Ras-related protein Rab-26 (Rab26) in Mus musculus

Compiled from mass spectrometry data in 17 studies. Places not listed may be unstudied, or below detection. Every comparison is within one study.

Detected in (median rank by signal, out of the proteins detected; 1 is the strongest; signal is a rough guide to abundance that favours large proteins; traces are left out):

rod photoreceptors — rank 420 of 1100 (1 study)
cone photoreceptors — rank 780 of 1100 (1 study)
hypothalamus — rank 2400 of 6600 (2 studies, 1400 to 3400)
pancreas — rank 4000 of 7400 (2 studies, 3100 to 4900)
hippocampus — rank 4000 of 6800 (6 studies, 1600 to 4200)
thalamus — rank 4800 of 8800 (1 study)
brain — rank 4200 of 6700 (2 studies, 4100 to 4400)
striatum — rank 4900 of 8800 (1 study)
cerebral cortex — rank 5200 of 7900 (2 studies, 4700 to 5700)

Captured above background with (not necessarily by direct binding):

PSD95-TurboID in stratum radiatum vs control TurboID — biotinylated proteins captured from hippocampal CA1 of mice — 3.1-fold (n=4)